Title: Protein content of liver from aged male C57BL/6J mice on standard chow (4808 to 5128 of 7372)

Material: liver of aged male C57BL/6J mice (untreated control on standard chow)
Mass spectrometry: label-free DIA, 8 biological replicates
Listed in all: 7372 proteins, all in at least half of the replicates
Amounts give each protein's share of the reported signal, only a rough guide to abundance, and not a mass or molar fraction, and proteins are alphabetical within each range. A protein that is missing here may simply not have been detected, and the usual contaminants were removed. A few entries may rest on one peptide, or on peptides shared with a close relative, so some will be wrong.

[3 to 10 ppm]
Gene	Description
Abcd4	Lysosomal cobalamin transporter ABCD4
Akap8l	A-kinase anchor protein 8-like
Alas2	5-aminolevulinate synthase, erythroid-specific, mitochondrial
Alkbh5	RNA demethylase ALKBH5
Anks1a	Ankyrin repeat and SAM domain-containing protein 1A
Antkmt	Adenine nucleotide translocase lysine N-methyltransferase
Anxa13	Annexin A13
Apaf1	Apoptotic protease-activating factor 1
Arid1a/Arid1b	AT-rich interactive domain-containing protein 1A
Arid1b	AT-rich interactive domain-containing protein 1B
Arl2	ADP-ribosylation factor-like protein 2
Arl5a	ADP-ribosylation factor-like protein 5A
Armc6	Armadillo repeat-containing protein 6
Armc8	Armadillo repeat-containing protein 8
Asah2	Neutral ceramidase
Atf1/Creb1	Cyclic AMP-dependent transcription factor ATF-1
Atxn3	Ataxin-3
B3gat3	Galactosylgalactosylxylosylprotein 3-beta-glucuronosyltransferase 3
B4galt1	Beta-1,4-galactosyltransferase 1
Bag4	BAG family molecular chaperone regulator 4
Bbs1	BBSome complex member BBS1
Bckdk	Branched-chain alpha-ketoacid dehydrogenase kinase
Becn1	Beclin-1
Bnip3	BCL2/adenovirus E1B 19 kDa protein-interacting protein 3
Borcs5	BLOC-1-related complex subunit 5
Brd4	Bromodomain-containing protein 4
Card19	Caspase recruitment domain-containing protein 19
Casp9	Caspase-9
Cc2d1a	Coiled-coil and C2 domain-containing protein 1A
Cc2d1b	Coiled-coil and C2 domain-containing protein 1B
Ccdc12	Coiled-coil domain-containing protein 12
Ccdc90b	Coiled-coil domain-containing protein 90B, mitochondrial
Cd74	H-2 class II histocompatibility antigen gamma chain
Cd99	CD99 antigen
Cdc42bpa/Cdc42bpb	Serine/threonine-protein kinase MRCK alpha
Cdk18/Cdk17	Cyclin-dependent kinase 18
Cdk7	Cyclin-dependent kinase 7
Cebpa	CCAAT/enhancer-binding protein alpha
Cebpb	CCAAT/enhancer-binding protein beta
Cela1	Chymotrypsin-like elastase family member 1
Celsr3	Cadherin EGF LAG seven-pass G-type receptor 3
Cfp	Properdin
Chchd1	Small ribosomal subunit protein mS37
Clasp1	CLIP-associating protein 1
Clcn2	Chloride channel protein 2
Clec4g	C-type lectin domain family 4 member G
Cnot7	CCR4-NOT transcription complex subunit 7
Cobl	Protein cordon-bleu
Cpa1	Carboxypeptidase A1
Crlf3	Cytokine receptor-like factor 3
Cstf2t	Cleavage stimulation factor subunit 2 tau variant
Ctdp1	RNA polymerase II subunit A C-terminal domain phosphatase
Cybc1	Cytochrome b-245 chaperone 1
Cyp26a1	Cytochrome P450 26A1
D2hgdh	D-2-hydroxyglutarate dehydrogenase, mitochondrial
Dalrd3	DALR anticodon-binding domain-containing protein 3
Dbr1	Lariat debranching enzyme
Dcaf5	DDB1- and CUL4-associated factor 5
Dcun1d2/Dcun1d1	DCN1-like protein 2
Ddhd2	Triacylglycerol hydrolase DDHD2
Ddo	D-aspartate oxidase
Ddx47	Probable ATP-dependent RNA helicase DDX47
Dennd1a	DENN domain-containing protein 1A
Dffa	DNA fragmentation factor subunit alpha
Dhrs9	Dehydrogenase/reductase SDR family member 9
Dipk2a	Divergent protein kinase domain 2A
Dlgap4	Disks large-associated protein 4
Dnajc10	DnaJ homolog subfamily C member 10
Dnase2	Deoxyribonuclease-2-alpha
Dock10	Dedicator of cytokinesis protein 10
Dohh	Deoxyhypusine hydroxylase
Dpp8	Dipeptidyl peptidase 8
Dram2	DNA damage-regulated autophagy modulator protein 2
Dusp28	Dual specificity phosphatase 28
Dvl1	Segment polarity protein dishevelled homolog DVL-1
Dxo	Decapping and exoribonuclease protein
Dynlt3	Dynein light chain Tctex-type 3
Eef1akmt1	EEF1A lysine methyltransferase 1
Eepd1	Endonuclease/exonuclease/phosphatase family domain-containing protein 1
Eif4ebp2	Eukaryotic translation initiation factor 4E-binding protein 2
Elmo2	Engulfment and cell motility protein 2
Endod1	Endonuclease domain-containing 1 protein
Ensa	Alpha-endosulfine
Entpd1	Ectonucleoside triphosphate diphosphohydrolase 1
Exosc1	Exosome complex component CSL4
Exosc3	Exosome complex component RRP40
F7	Coagulation factor VII
Fam120c	Constitutive coactivator of PPAR-gamma-like protein 2
Fam50a	Protein FAM50A
Fastkd2	FAST kinase domain-containing protein 2, mitochondrial
Fhl3	Four and a half LIM domains protein 3
Fmc1	Protein FMC1 homolog
Fnbp1	Formin-binding protein 1
Fnbp1l	Formin-binding protein 1-like
Fndc3b	Fibronectin type III domain-containing protein 3B
Gab2	GRB2-associated-binding protein 2
Ggh	Gamma-glutamyl hydrolase
Ginm1	Glycoprotein integral membrane protein 1
Git1	ARF GTPase-activating protein GIT1
Git2	ARF GTPase-activating protein GIT2
Gjb2	Gap junction beta-2 protein
Glipr2	Golgi-associated plant pathogenesis-related protein 1
Glt1d1	Glycosyltransferase 1 domain-containing protein 1
Gmfg	Glia maturation factor gamma
Gnpat	Dihydroxyacetone phosphate acyltransferase
Golga1	Golgin subfamily A member 1
Golt1a	Vesicle transport protein GOT1A
Gpc4	Glypican-4
Gprc5c	G-protein coupled receptor family C group 5 member C
Gramd2b	GRAM domain-containing protein 2B
Gtf2b	Transcription initiation factor IIB
H2-DMb1	Class II histocompatibility antigen, M beta 1 chain
Heatr6	HEAT repeat-containing protein 6
Hgh1	Protein HGH1 homolog
Hsdl1	Inactive hydroxysteroid dehydrogenase-like protein 1
Hspa12a	Heat shock 70 kDa protein 12A
Hyal2	Hyaluronidase-2
Ifi30	Gamma-interferon-inducible lysosomal thiol reductase
Ift22	Intraflagellar transport protein 22 homolog
Ints3	Integrator complex subunit 3
Ints4	Integrator complex subunit 4
Ints7	Integrator complex subunit 7
Itga3	Integrin alpha-3
Itgal	Integrin alpha-L
Kat8	Histone acetyltransferase KAT8
Kif21b/Kif21a	Kinesin-like protein KIF21B
Klhl9	Kelch-like protein 9
Lifr	Leukemia inhibitory factor receptor
Lig1	DNA ligase 1
Lipc	Hepatic triacylglycerol lipase
Lrp5/Lrp1	Low-density lipoprotein receptor-related protein 5
Maea	E3 ubiquitin-protein transferase MAEA
Maged1	Melanoma-associated antigen D1
Map3k20	Mitogen-activated protein kinase kinase kinase 20
Mblac2	Acyl-coenzyme A thioesterase MBLAC2
Mcm3	DNA replication licensing factor MCM3
Meak7	MTOR-associated protein MEAK7
Mettl2	tRNA N(3)-cytidine methyltransferase METTL2
Mfge8	Lactadherin
Mgmt	Methylated-DNA--protein-cysteine methyltransferase
Mief1	Mitochondrial dynamics protein MID51
Mindy2/Mindy1	Ubiquitin carboxyl-terminal hydrolase MINDY-2
Minpp1	Multiple inositol polyphosphate phosphatase 1
Mios	GATOR2 complex protein MIOS
Mob3a/Mob3b	MOB kinase activator 3A
Mrpl52	Large ribosomal subunit protein mL52
Mrtfb	Myocardin-related transcription factor B
Msh2	DNA mismatch repair protein Msh2
Msh6	DNA mismatch repair protein Msh6
Mta1/Mta3/Mta2	Metastasis-associated protein MTA1
Mtfr1	Mitochondrial fission regulator 1
Mtrf1l	Peptide chain release factor 1-like, mitochondrial
Mustn1	Musculoskeletal embryonic nuclear protein 1
Myd88	Myeloid differentiation primary response protein MyD88
Myo5b	Unconventional myosin-Vb
Myof	Myoferlin
Naa16	N-alpha-acetyltransferase 16, NatA auxiliary subunit
Naa20	N-alpha-acetyltransferase 20
Ncdn	Neurochondrin
Ndc1	Nucleoporin NDC1
Nde1/Ndel1	Nuclear distribution protein nudE homolog 1
Nelfcd	Negative elongation factor D
Ngef	Ephexin-1
Niban2	Protein Niban 2
Nipbl	Nipped-B-like protein
Nkiras2	NF-kappa-B inhibitor-interacting Ras-like protein 2
Nol7	U3 small nucleolar RNA-associated protein NOL7
Npc1l1	NPC1-like intracellular cholesterol transporter 1
Nsun4	5-cytosine rRNA methyltransferase NSUN4
Nt5dc3	5'-nucleotidase domain-containing protein 3
Nucb2	Nucleobindin-2
Nup62	Nuclear pore glycoprotein p62
Nxt1	NTF2-related export protein 1
Optn	Optineurin
P01660	Ig kappa chain V-III region PC 3741/TEPC 111
P04940	Ig kappa chain V-VI region NQ2-17.4.1
P18524	Ig heavy chain V region RF
P84750	Ig kappa chain V region Mem5
Pak4	Serine/threonine-protein kinase PAK 4
Pals1	Protein PALS1
Pank3	Pantothenate kinase 3
Papola	Poly(A) polymerase alpha
Paxx	Protein PAXX
Pdcd11	Protein RRP5 homolog
Pde4a	3',5'-cyclic-AMP phosphodiesterase 4A
Pde8a	High affinity cAMP-specific and IBMX-insensitive 3',5'-cyclic phosphodiesterase 8A
Pdlim3	PDZ and LIM domain protein 3
Pdpk1	3-phosphoinositide-dependent protein kinase 1
Pes1	Pescadillo homolog
Phaf1	Phagosome assembly factor 1
Phgdh	D-3-phosphoglycerate dehydrogenase
Pi4kb	Phosphatidylinositol 4-kinase beta
Pip5k1c/Pip5k1a	Phosphatidylinositol 4-phosphate 5-kinase type-1 gamma
Pitpnc1	Cytoplasmic phosphatidylinositol transfer protein 1
Pja1	E3 ubiquitin-protein ligase Praja-1
Pla2g4a	Cytosolic phospholipase A2
Plek	Pleckstrin
Plscr2	Phospholipid scramblase 2
Pnliprp1	Inactive pancreatic lipase-related protein 1
Pold1	DNA polymerase delta catalytic subunit
Polr2g	DNA-directed RNA polymerase II subunit RPB7
Postn	Periostin
Ppp2r1b	Serine/threonine-protein phosphatase 2A 65 kDa regulatory subunit A beta isoform
Ppp3r1	Calcineurin subunit B type 1
Ppp4r1	Serine/threonine-protein phosphatase 4 regulatory subunit 1
Prkci	Protein kinase C iota type
Prmt7	Protein arginine N-methyltransferase 7
Proser2	Proline and serine-rich protein 2
Prp4k	Serine/threonine-protein kinase PRP4 homolog
Psd3	PH and SEC7 domain-containing protein 3
Psmd10	26S proteasome non-ATPase regulatory subunit 10
Ptpn2	Tyrosine-protein phosphatase non-receptor type 2
Ptprb/Ptbp1/Ptbp3	Receptor-type tyrosine-protein phosphatase beta
Ptprj	Receptor-type tyrosine-protein phosphatase eta
Rab12	Ras-related protein Rab-12
Rab3ip	Rab-3A-interacting protein
Rad50	DNA repair protein RAD50
Raet1d	Retinoic acid early-inducible protein 1-delta
Rbbp6	E3 ubiquitin-protein ligase RBBP6
Rbm27	RNA-binding protein 27
Rbm42	RNA-binding protein 42
Rimoc1	RAB7A-interacting MON1-CCZ1 complex subunit 1
Rin3	Ras and Rab interactor 3
Rnaseh2b	Ribonuclease H2 subunit B
Rnf11	RING finger protein 11
Rnf125	E3 ubiquitin-protein ligase RNF125
Rnf135	E3 ubiquitin-protein ligase RNF135
Rnf20	E3 ubiquitin-protein ligase BRE1A
Rnf214	RING finger protein 214
Rnf25	E3 ubiquitin-protein ligase RNF25
Rnf7	RING-box protein 2
Rpa3	Replication protein A 14 kDa subunit
Rpp38	Ribonuclease P protein subunit p38
Rragd/Rragc	Ras-related GTP-binding protein D
Rrp12	RRP12-like protein
Rrp9	U3 small nucleolar RNA-interacting protein 2
Rrs1	Ribosome biogenesis regulatory protein homolog
Saa4	Serum amyloid A-4 protein
Scaf8/Scaf4	SR-related and CTD-associated factor 8
Scyl3	Protein-associating with the carboxyl-terminal domain of ezrin
Sec11c	Signal peptidase complex catalytic subunit SEC11C
Septin6	Septin-6
Serpina3m	Serine protease inhibitor A3M
Sh2b1	SH2B adapter protein 1
Shank3	SH3 and multiple ankyrin repeat domains protein 3
Shroom1	Protein Shroom1
Sidt2	SID1 transmembrane family member 2
Slc1a2	Excitatory amino acid transporter 2
Slc1a7	Excitatory amino acid transporter 5
Slc20a2	Sodium-dependent phosphate transporter 2
Slc30a10	Calcium/manganese antiporter SLC30A10
Slc43a3	Equilibrative nucleobase transporter 1
Slc46a1	Proton-coupled folate transporter
Slc66a2	Solute carrier family 66 member 2
Smarca4/Smarca2	SWI/SNF-related matrix-associated actin-dependent regulator of chromatin subfamily A member 4
Smdt1	Essential MCU regulator, mitochondrial
Smim8	Small integral membrane protein 8
Smpd4	Sphingomyelin phosphodiesterase 4
Snapin	SNARE-associated protein Snapin
Sos1	Son of sevenless homolog 1
Sowahc	Ankyrin repeat domain-containing protein SOWAHC
Spns1	Protein spinster homolog 1
Sptlc2	Serine palmitoyltransferase 2
Srd5a3	Polyprenal reductase
St3gal4	CMP-N-acetylneuraminate-beta-galactosamide-alpha-2,3-sialyltransferase 4
Stag2	Cohesin subunit SA-2
Stau2/Stau1	Double-stranded RNA-binding protein Staufen homolog 2
Stxbp1	Syntaxin-binding protein 1
Sugp1	SURP and G-patch domain-containing protein 1
Supt4h1a/Supt4h1b	Transcription elongation factor SPT4-A
Syk	Tyrosine-protein kinase SYK
Taok1	Serine/threonine-protein kinase TAO1
Tarbp2	RISC-loading complex subunit TARBP2
Tbc1d10a	TBC1 domain family member 10A
Tbc1d2b	TBC1 domain family member 2B
Tcn2	Transcobalamin-2
Tdp2	Tyrosyl-DNA phosphodiesterase 2
Tdrd3	Tudor domain-containing protein 3
Tep1	Telomerase protein component 1
Tmem102	Transmembrane protein 102
Tmem165	Putative divalent cation/proton antiporter TMEM165
Tmem167b	Protein kish-B
Tmem176a	Transmembrane protein 176A
Tmem208	Transmembrane protein 208
Tmem222	Transmembrane protein 222
Tmem245	Transmembrane protein 245
Tmem53	Transmembrane protein 53
Tmub1	Transmembrane and ubiquitin-like domain-containing protein 1
Tnrc6b	Trinucleotide repeat-containing gene 6B protein
Tomm40l	Mitochondrial import receptor subunit TOM40B
Top3b	DNA topoisomerase 3-beta-1
Tp53bp2	Apoptosis-stimulating of p53 protein 2
Trappc9	Trafficking protein particle complex subunit 9
Trim47	E3 ubiquitin-protein ligase TRIM47
Trip10	Cdc42-interacting protein 4
Trip6	Thyroid receptor-interacting protein 6
Trit1	tRNA dimethylallyltransferase
Trmt2a	tRNA (uracil-5-)-methyltransferase homolog A
Tubgcp2	Gamma-tubulin complex component 2
Txnl4a	Thioredoxin-like protein 4A
Ubac1	Ubiquitin-associated domain-containing protein 1
Ube2j2	Ubiquitin-conjugating enzyme E2 J2
Ubp1	Upstream-binding protein 1
Ubr3	E3 ubiquitin-protein ligase UBR3
Uckl1	Uridine-cytidine kinase-like 1
Unc93b1	Protein unc-93 homolog B1
Utp18	U3 small nucleolar RNA-associated protein 18 homolog
Vnn3	Vascular non-inflammatory molecule 3
Vps33a	Vacuolar protein sorting-associated protein 33A
Wars2	Tryptophan--tRNA ligase, mitochondrial
Wdr18	WD repeat-containing protein 18
Wdr43	WD repeat-containing protein 43
Xab2	Pre-mRNA-splicing factor SYF1
Xpc	DNA repair protein complementing XP-C cells homolog
Xrn1	5'-3' exoribonuclease 1
Yipf6	Protein YIPF6
Ylpm1	YLP motif-containing protein 1
Zfyve21	Zinc finger FYVE domain-containing protein 21
Znf593	Zinc finger protein 593
Zng1	Zinc-regulated GTPase metalloprotein activator 1
Zyg11b	Protein zyg-11 homolog B